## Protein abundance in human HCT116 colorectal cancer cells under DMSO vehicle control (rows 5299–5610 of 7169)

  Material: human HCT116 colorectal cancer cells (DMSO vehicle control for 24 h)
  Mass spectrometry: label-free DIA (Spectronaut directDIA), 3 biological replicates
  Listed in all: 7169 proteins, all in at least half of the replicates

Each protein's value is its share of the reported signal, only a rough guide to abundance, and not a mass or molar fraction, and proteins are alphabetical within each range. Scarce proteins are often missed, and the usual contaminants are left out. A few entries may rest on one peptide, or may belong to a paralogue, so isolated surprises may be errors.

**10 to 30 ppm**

| Gene | Protein |
| --- | --- |
| ABCD1 | ATP-binding cassette sub-family D member 1 |
| ABHD6 | Monoacylglycerol lipase ABHD6 |
| ACD | Adrenocortical dysplasia protein homolog |
| ACOT8 | Acyl-coenzyme A thioesterase 8 |
| ACTN4 | Alpha-actinin-4 |
| ACTR6 | Actin-related protein 6 |
| AJUBA | LIM domain-containing protein ajuba |
| AKAP1 | A-kinase anchor protein 1, mitochondrial |
| AKAP9 | A-kinase anchor protein 9 |
| ALG9 | Alpha-1,2-mannosyltransferase ALG9 |
| ANKRD27 | Ankyrin repeat domain-containing protein 27 |
| AP5M1 | AP-5 complex subunit mu-1 |
| APBB2 | Amyloid beta precursor protein binding family B member 2 |
| APH1A | Gamma-secretase subunit APH-1A |
| APPBP2 | Amyloid protein-binding protein 2 |
| ARHGAP5 | Rho GTPase-activating protein 5 |
| ARHGEF10L | Rho guanine nucleotide exchange factor 10-like protein |
| ARID4B | AT-rich interactive domain-containing protein 4B |
| ARPP19 | cAMP-regulated phosphoprotein 19 |
| ASB3 | Ankyrin repeat and SOCS box protein 3 |
| ATG101 | Autophagy-related protein 101 |
| ATP5MF | ATP synthase F(0) complex subunit f, mitochondrial |
| ATXN3 | Ataxin-3 |
| B4GALT5 | Beta-1,4-galactosyltransferase 5 |
| BCAM | Basal cell adhesion molecule |
| BCAR1 | Breast cancer anti-estrogen resistance protein 1 |
| BCAS3 | BCAS3 microtubule associated cell migration factor |
| BCL9L | B-cell CLL/lymphoma 9-like protein |
| BLOC1S1 | Biogenesis of lysosome-related organelles complex 1 subunit 1 |
| BLTP3A | Bridge-like lipid transfer protein family member 3A |
| BMP2K | BMP-2-inducible protein kinase |
| BORCS7 | BLOC-1-related complex subunit 7 |
| BPHL | Serine hydrolase BPHL |
| BRAP | BRCA1-associated protein |
| BRWD1 | Bromodomain and WD repeat-containing protein 1 |
| BSCL2 | Seipin |
| CAAP1 | Caspase activity and apoptosis inhibitor 1 |
| CACNA2D2 | Voltage-dependent calcium channel subunit alpha-2/delta-2 |
| CACTIN | Splicing factor Cactin |
| CAMKK2 | Calcium/calmodulin-dependent protein kinase kinase 2 |
| CAMSAP3 | Calmodulin-regulated spectrin-associated protein 3 |
| CASC3 | Protein CASC3 |
| CCDC186 | Coiled-coil domain-containing protein 186 |
| CCDC90B | Coiled-coil domain-containing protein 90B, mitochondrial |
| CCNDBP1 | Cyclin-D1-binding protein 1 |
| CDC25C | M-phase inducer phosphatase 3 |
| CDC42BPG | Serine/threonine-protein kinase MRCK gamma |
| CDC42EP4 | Cdc42 effector protein 4 |
| CDC7 | Cell division cycle 7-related protein kinase |
| CDCA5 | Sororin |
| CDKN1A | Cyclin-dependent kinase inhibitor 1 |
| CETN2 | Centrin-2 |
| CHLSN | Protein cholesin |
| CHM | Rab proteins geranylgeranyltransferase component A 1 |
| CHST14 | Carbohydrate sulfotransferase 14 |
| CIBAR1 | CBY1-interacting BAR domain-containing protein 1 |
| CIP2A | Protein CIP2A |
| CKAP2 | Cytoskeleton-associated protein 2 |
| CLDND1 | Claudin domain-containing protein 1 |
| CLTB | Clathrin light chain B |
| CLU | Clusterin |
| COMMD10 | COMM domain-containing protein 10 |
| COMMD7 | COMM domain-containing protein 7 |
| CORO1A | Coronin-1A |
| COX14 | Cytochrome c oxidase assembly protein COX14 |
| CPPED1 | Serine/threonine-protein phosphatase CPPED1 |
| CRADD | Death domain-containing protein CRADD |
| CRYL1 | Lambda-crystallin homolog |
| CTC1 | CST complex subunit CTC1 |
| CXXC1 | CXXC-type zinc finger protein 1 |
| CYP2S1 | Cytochrome P450 2S1 |
| D2HGDH | D-2-hydroxyglutarate dehydrogenase, mitochondrial |
| DCP1B | mRNA-decapping enzyme 1B |
| DEF6 | Differentially expressed in FDCP 6 homolog |
| DENND4C | DENN domain-containing protein 4C |
| DNAAF2 | Protein kintoun |
| DNAH17 | Dynein axonemal heavy chain 17 |
| DNAJB14 | DnaJ homolog subfamily B member 14 |
| DNAJC1 | DnaJ homolog subfamily C member 1 |
| DROSHA | Ribonuclease 3 |
| EAF1 | ELL-associated factor 1 |
| EIF5A2 | Eukaryotic translation initiation factor 5A-2 |
| ELL | RNA polymerase II elongation factor ELL |
| EML1 | Echinoderm microtubule-associated protein-like 1 |
| EMSY | BRCA2-interacting transcriptional repressor EMSY |
| ENGASE | Cytosolic endo-beta-N-acetylglucosaminidase |
| EPHB2 | Ephrin type-B receptor 2 |
| ERBB2 | Receptor tyrosine-protein kinase erbB-2 |
| ERICH5 | Glutamate-rich protein 5 |
| ERLEC1 | Endoplasmic reticulum lectin 1 |
| ETNK1 | Ethanolamine kinase 1 |
| FAM118A | Protein FAM118A |
| FAM83G | Protein FAM83G |
| FBXO21 | F-box only protein 21 |
| FBXO38 | F-box only protein 38 |
| FBXO9 | F-box only protein 9 |
| FCSK | L-fucose kinase |
| FIBP | Acidic fibroblast growth factor intracellular-binding protein |
| FN1 | Fibronectin |
| FRAS1 | Extracellular matrix organizing protein FRAS1 |
| FRMD5 | FERM domain-containing protein 5 |
| FZD6 | Frizzled-6 |
| GBA2 | Non-lysosomal glucosylceramidase |
| GEMIN8 | Gem-associated protein 8 |
| GLA | Alpha-galactosidase A |
| GLT8D1 | Glycosyltransferase 8 domain-containing protein 1 |
| GPRC5C | G-protein coupled receptor family C group 5 member C |
| GPT2 | Alanine aminotransferase 2 |
| GRB10 | Growth factor receptor-bound protein 10 |
| GRHL2 | Grainyhead-like protein 2 homolog |
| GTPBP6 | Putative GTP-binding protein 6 |
| HAUS1 | HAUS augmin-like complex subunit 1 |
| HECTD3 | E3 ubiquitin-protein ligase HECTD3 |
| HINT3 | Adenosine 5'-monophosphoramidase HINT3 |
| HMG20B | SWI/SNF-related matrix-associated actin-dependent regulator of chromatin subfamily E member 1-related |
| HMGCR | 3-hydroxy-3-methylglutaryl-coenzyme A reductase |
| HOMER1 | Homer protein homolog 1 |
| IBTK | Inhibitor of Bruton tyrosine kinase |
| ID1 | DNA-binding protein inhibitor ID-1 |
| IFRD2 | Interferon-related developmental regulator 2 |
| IFT140 | Intraflagellar transport protein 140 homolog |
| INPP5B | Type II inositol 1,4,5-trisphosphate 5-phosphatase |
| INPP5F | Phosphatidylinositide phosphatase SAC2 |
| IREB2 | Iron-responsive element-binding protein 2 |
| IRS1 | Insulin receptor substrate 1 |
| JAK1 | Tyrosine-protein kinase JAK1 |
| JUNB | Transcription factor JunB |
| KATNB1 | Katanin p80 WD40 repeat-containing subunit B1 |
| KBTBD2 | Kelch repeat and BTB domain-containing protein 2 |
| KCTD10 | BTB/POZ domain-containing adapter for CUL3-mediated RhoA degradation protein 3 |
| KCTD14 | BTB/POZ domain-containing protein KCTD14 |
| KCTD2 | BTB/POZ domain-containing protein KCTD2 |
| KIF13B | Kinesin-like protein KIF13B |
| KIF18A | Kinesin-like protein KIF18A |
| KIF1C | Kinesin-like protein KIF1C |
| KIF20A | Kinesin-like protein KIF20A |
| KLF16 | Krueppel-like factor 16 |
| KLK6 | Kallikrein-6 |
| KMT2A | Histone-lysine N-methyltransferase 2A |
| L1CAM | Neural cell adhesion molecule L1 |
| LACTB | Serine beta-lactamase-like protein LACTB, mitochondrial |
| LETMD1 | LETM1 domain-containing protein 1 |
| LIPT1 | Lipoyl amidotransferase LIPT1, mitochondrial |
| LUZP1 | Leucine zipper protein 1 |
| MAN2B2 | Epididymis-specific alpha-mannosidase |
| MANBAL | Protein MANBAL |
| MAP3K2 | Mitogen-activated protein kinase kinase kinase 2 |
| MAPRE3 | Microtubule-associated protein RP/EB family member 3 |
| MAU2 | MAU2 chromatid cohesion factor homolog |
| MAX | Protein max |
| MCM10 | Protein MCM10 homolog |
| MCM3AP | Germinal-center associated nuclear protein |
| MCUR1 | Mitochondrial calcium uniporter regulator 1 |
| MED10 | Mediator of RNA polymerase II transcription subunit 10 |
| MIA2 | Melanoma inhibitory activity protein 2 |
| MICB | MHC class I polypeptide-related sequence B |
| MICU1 | Calcium uptake protein 1, mitochondrial |
| MIS18A | Protein Mis18-alpha |
| MRM2 | rRNA methyltransferase 2, mitochondrial |
| MROH1 | Maestro heat-like repeat-containing protein family member 1 |
| MRPL35 | Large ribosomal subunit protein bL35m |
| MTERF1 | Transcription termination factor 1, mitochondrial |
| MTFR2 | Mitochondrial fission regulator 2 |
| MTMR12 | Myotubularin-related protein 12 |
| MTMR9 | Myotubularin-related protein 9 |
| MTRF1L | Peptide chain release factor 1-like, mitochondrial |
| MTRR | Methionine synthase reductase |
| MYO5B | Unconventional myosin-Vb |
| MYSM1 | Deubiquitinase MYSM1 |
| N4BP1 | NEDD4-binding protein 1 |
| NADK | NAD kinase |
| NFIX | Nuclear factor 1 X-type |
| NSMCE2 | E3 SUMO-protein ligase NSE2 |
| NSRP1 | Nuclear speckle splicing regulatory protein 1 |
| NUDT15 | Nucleotide triphosphate diphosphatase NUDT15 |
| NUDT9 | ADP-ribose pyrophosphatase, mitochondrial |
| OMA1 | Metalloendopeptidase OMA1, mitochondrial |
| OSBPL2 | Oxysterol-binding protein-related protein 2 |
| PALS1 | Protein PALS1 |
| PARP9 | Protein mono-ADP-ribosyltransferase PARP9 |
| PATJ | InaD-like protein |
| PATZ1 | POZ-, AT hook-, and zinc finger-containing protein 1 |
| PDE2A | cGMP-dependent 3',5'-cyclic phosphodiesterase |
| PDE8A | High affinity cAMP-specific and IBMX-insensitive 3',5'-cyclic phosphodiesterase 8A |
| PDSS2 | All trans-polyprenyl-diphosphate synthase PDSS2 |
| PHC3 | Polyhomeotic-like protein 3 |
| PHKB | Phosphorylase b kinase regulatory subunit beta |
| PIAS4 | E3 SUMO-protein ligase PIAS4 |
| PKP4 | Plakophilin-4 |
| PLEKHA5 | Pleckstrin homology domain-containing family A member 5 |
| PMM1 | Phosphomannomutase 1 |
| POGK | Pogo transposable element with KRAB domain |
| PPIP5K1 | Inositol hexakisphosphate and diphosphoinositol-pentakisphosphate kinase 1 |
| PPM1F | Protein phosphatase 1F |
| PPP2CB | Serine/threonine-protein phosphatase 2A catalytic subunit beta isoform |
| PRKAB1 | 5'-AMP-activated protein kinase subunit beta-1 |
| PRNP | Major prion protein |
| PROSER2 | Proline and serine-rich protein 2 |
| PSTPIP2 | Proline-serine-threonine phosphatase-interacting protein 2 |
| PTRHD1 | Putative peptidyl-tRNA hydrolase PTRHD1 |
| Q6ZSR9 | Uncharacterized protein FLJ45252 |
| RAB22A | Ras-related protein Rab-22A |
| RAB43 | Ras-related protein Rab-43 |
| RAMAC | RNA guanine-N7 methyltransferase activating subunit |
| RAP2A | Ras-related protein Rap-2a |
| RBM27 | RNA-binding protein 27 |
| RBM45 | RNA-binding protein 45 |
| RBMXL1 | RNA binding motif protein, X-linked-like-1 |
| RECQL4 | ATP-dependent DNA helicase Q4 |
| RICTOR | Rapamycin-insensitive companion of mTOR |
| RIGI | Antiviral innate immune response receptor RIG-I |
| RNASET2 | Ribonuclease T2 |
| RNF185 | E3 ubiquitin-protein ligase RNF185 |
| RPP25L | Ribonuclease P protein subunit p25-like protein |
| RTN4R | Reticulon-4 receptor |
| RWDD4 | RWD domain-containing protein 4 |
| SAMD1 | Sterile alpha motif domain-containing protein 1 |
| SAP130 | Histone deacetylase complex subunit SAP130 |
| SEC14L4 | SEC14-like protein 4 |
| SELENON | Selenoprotein N |
| SEMA3C | Semaphorin-3C |
| SEPTIN3 | Neuronal-specific septin-3 |
| SERGEF | Secretion-regulating guanine nucleotide exchange factor |
| SETX | Probable helicase senataxin |
| SIPA1L1 | Signal-induced proliferation-associated 1-like protein 1 |
| SKA3 | Spindle and kinetochore-associated protein 3 |
| SKI | Ski oncogene |
| SLC1A4 | Neutral amino acid transporter A |
| SLC25A31 | ADP/ATP translocase 4 |
| SLC30A6 | Zinc transporter 6 |
| SLC35A3 | UDP-N-acetylglucosamine transporter |
| SLC9A6 | Sodium/hydrogen exchanger 6 |
| SLCO4A1 | Solute carrier organic anion transporter family member 4A1 |
| SLU7 | Pre-mRNA-splicing factor SLU7 |
| SMARCA2 | SWI/SNF-related matrix-associated actin-dependent regulator of chromatin subfamily A member 2 |
| SMG7 | Nonsense-mediated mRNA decay factor SMG7 |
| SMYD2 | N-lysine methyltransferase SMYD2 |
| SNAP29 | Synaptosomal-associated protein 29 |
| SNX18 | Sorting nexin-18 |
| SOX9 | Transcription factor SOX-9 |
| SPECC1L | Cytospin-A |
| STARD3NL | STARD3 N-terminal-like protein |
| STEAP1 | STEAP1 protein |
| STK32C | Serine/threonine-protein kinase 32C |
| STK38L | Serine/threonine-protein kinase 38-like |
| STN1 | CST complex subunit STN1 |
| SYNGR3 | Synaptogyrin-3 |
| TAB2 | TGF-beta-activated kinase 1 and MAP3K7-binding protein 2 |
| TAF1C | TATA box-binding protein-associated factor RNA polymerase I subunit C |
| TAF8 | Transcription initiation factor TFIID subunit 8 |
| TAF9 | Transcription initiation factor TFIID subunit 9 |
| TCF20 | Transcription factor 20 |
| TCIRG1 | V-type proton ATPase 116 kDa subunit a 3 |
| TGFBRAP1 | Transforming growth factor-beta receptor-associated protein 1 |
| TLK2 | Serine/threonine-protein kinase tousled-like 2 |
| TMBIM6 | Bax inhibitor 1 |
| TMEM63B | Mechanosensitive cation channel TMEM63B |
| TMUB2 | Transmembrane and ubiquitin-like domain-containing protein 2 |
| TNFAIP8 | Tumor necrosis factor alpha-induced protein 8 |
| TOP3A | DNA topoisomerase 3-alpha |
| TPX2 | Targeting protein for Xklp2 |
| TRIM59/IFT80 | Tripartite motif-containing protein 59 |
| TRIR | Telomerase RNA component interacting RNase |
| TRPC4AP | Short transient receptor potential channel 4-associated protein |
| TSC2 | Tuberin |
| TYW5 | tRNA wybutosine-synthesizing protein 5 |
| UBE2B | Ubiquitin-conjugating enzyme E2 B |
| UBE2E3 | Ubiquitin-conjugating enzyme E2 E3 |
| UBIAD1 | UbiA prenyltransferase domain-containing protein 1 |
| ULBP3 | UL16-binding protein 3 |
| UQCRH | Cytochrome b-c1 complex subunit 6, mitochondrial |
| USP28 | Ubiquitin carboxyl-terminal hydrolase 28 |
| USP40 | Ubiquitin carboxyl-terminal hydrolase 40 |
| UTP11 | Probable U3 small nucleolar RNA-associated protein 11 |
| UTP23 | rRNA-processing protein UTP23 homolog |
| VAMP4 | Vesicle-associated membrane protein 4 |
| VPS37C | Vacuolar protein sorting-associated protein 37C |
| VPS41 | Vacuolar protein sorting-associated protein 41 homolog |
| WAC | WW domain-containing adapter protein with coiled-coil |
| WDR13 | WD repeat-containing protein 13 |
| WDR73 | Integrator complex assembly factor WDR73 |
| WDTC1 | WD and tetratricopeptide repeats protein 1 |
| WIZ | Protein Wiz |
| WNK1 | Serine/threonine-protein kinase WNK1 |
| YIF1A | Protein YIF1A |
| YJU2 | Splicing factor YJU2 |
| YPEL5 | Protein yippee-like 5 |
| ZBTB7B | Zinc finger and BTB domain-containing protein 7B |
| ZBTB8OS | Protein archease |
| ZDHHC18 | Palmitoyltransferase ZDHHC18 |
| ZFYVE27 | Protrudin |
| ZNF185 | Zinc finger protein 185 |
| ZNF574 | Zinc finger protein 574 |

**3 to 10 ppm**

| Gene | Protein name |
| --- | --- |
| ACVR1 | Activin receptor type-1 |
| ARHGEF17 | Rho guanine nucleotide exchange factor 17 |
| BAD | Bcl2-associated agonist of cell death |
| DUS1L | tRNA-dihydrouridine(16/17) synthase [NAD(P)(+)]-like |
| FBXO3 | F-box only protein 3 |
| ITM2C | Integral membrane protein 2C |
| KDM4B | Lysine-specific demethylase 4B |
| NCOR2 | Nuclear receptor corepressor 2 |
| PHAX | Phosphorylated adapter RNA export protein |
| RAB11FIP5 | Rab11 family-interacting protein 5 |
| RHBDF2 | Inactive rhomboid protein 2 |
| SETD2 | Histone-lysine N-methyltransferase SETD2 |
| SOWAHC | Ankyrin repeat domain-containing protein SOWAHC |
| TBC1D8B | TBC1 domain family member 8B |
| TMEM132A | Transmembrane protein 132A |
| UGGT2 | UDP-glucose:glycoprotein glucosyltransferase 2 |
| VARS2 | Valine--tRNA ligase, mitochondrial |
| WDR7 | WD repeat-containing protein 7 |
| ZWINT | Outer kinetochore KNL1 complex subunit ZWINT |